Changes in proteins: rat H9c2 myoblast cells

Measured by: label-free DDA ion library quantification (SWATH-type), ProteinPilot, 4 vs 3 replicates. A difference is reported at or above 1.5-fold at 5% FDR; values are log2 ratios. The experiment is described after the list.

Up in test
gene	protein	log2_ratio	replicates_agreeing	q
Htra1	Serine protease HTRA1	+2.3	4/4	0.001
Mfge8	Lactadherin	+0.8	4/4	0.03
Sfxn3	Sideroflexin-3	+0.7	4/4	0.007
Fn1	Fibronectin	+0.6	4/4	0.01

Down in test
gene	name	log2_ratio	replicates_agreeing	q
Eif5b	Eukaryotic translation initiation factor 5B	-2.2	4/4	0.02
Rpl36a	Large ribosomal subunit protein eL42	-1.8	4/4	0.003
Ppib	Peptidyl-prolyl cis-trans isomerase B	-1.5	4/4	0.0003
Rps23	Small ribosomal subunit protein uS12	-1.5	4/4	0.01
Map1b	Microtubule-associated protein 1B	-1.3	4/4	0.001
Lrrc59	Leucine-rich repeat-containing protein 59	-1.2	4/4	0.03
Rpl23a	Large ribosomal subunit protein uL23	-1.1	4/4	0.04
Rpl35	Large ribosomal subunit protein uL29	-1.0	4/4	0.04
Rpl24	Large ribosomal subunit protein eL24	-0.9	4/4	0.02
Snu13	NHP2-like protein 1	-0.9	4/4	0.01
Mtdh	Protein LYRIC	-0.8	4/4	0.01
Map1a	Microtubule-associated protein 1A	-0.8	4/4	0.01
Map1lc3b	Microtubule-associated protein 1 light chain 3 beta	-0.6	4/4	0.003

The two groups: nanoceria vs untreated. Rat H9c2 myoblasts, a cell line from embryonic heart ventricle, were exposed to cerium oxide nanoparticles and compared with untreated cells. Nanoceria switch between the Ce3+ and Ce4+ oxidation states at their surface. This lets them scavenge reactive oxygen species in a renewable way, much like the enzymes superoxide dismutase and catalase. The work was motivated by interest in protecting cells from oxidative stress, including during spaceflight.

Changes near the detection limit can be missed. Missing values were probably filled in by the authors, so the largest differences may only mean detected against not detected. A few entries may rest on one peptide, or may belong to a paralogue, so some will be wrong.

Most of the decreases fall on the translation machinery: several ribosomal proteins of both subunits, the initiation factor eIF5B and the ER ribosome-binding protein LRRC59. The increases are mostly secreted or extracellular-matrix proteins: HTRA1, lactadherin and fibronectin.